== Caenorhabditis elegans Protein MAK16 homolog (C16A3.6) ==

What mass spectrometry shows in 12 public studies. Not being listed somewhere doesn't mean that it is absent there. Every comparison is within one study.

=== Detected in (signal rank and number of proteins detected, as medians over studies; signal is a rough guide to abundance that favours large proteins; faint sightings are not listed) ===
  gonad; no. 1000 of 2500 (1 study)
  young adult; no. 2100 of 4900 (1 study)
  larva; no. 1800 of 3300 (1 study)
  whole animal; no. 2900 of 5500 (2 studies, 2200 to 3500)
  whole body; no. 2800 of 5100 (2 studies, 2700 to 2800)
  whole organism; no. 2800 of 4500 (3 studies, 2100 to 3000)

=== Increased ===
  whole daf-2(e1370) mutant Caenorhabditis elegans larvae; L3 larvae (exiting dauer) vs dauer larvae: quantified only in L3 larva (n=3)
  whole adult Caenorhabditis elegans worms fed E. coli HT115; ncl-1 RNAi vs control RNAi at adult day 12: 1.9-fold (n=5)

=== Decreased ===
  whole L1 larvae of Caenorhabditis elegans (wild type N2); UV-B (60 mJ/cm2, 6 h) vs mock treatment: 1.7-fold (n=5)
  whole adult Caenorhabditis elegans worms fed E. coli HT115; adult day 12 vs adult day 2, both control RNAi: 2.3-fold (n=5)
  whole 4-day-old adult Caenorhabditis elegans EG1285 unc-47p::GFP GABAergic reporter worms; 200 µg/mL silica nanoparticles vs water mock control: 2.3-fold (n=6)

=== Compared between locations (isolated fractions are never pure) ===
  Caenorhabditis elegans; gonad vs intestine, tissue pooled from five worms: 4.2-fold higher (n=4)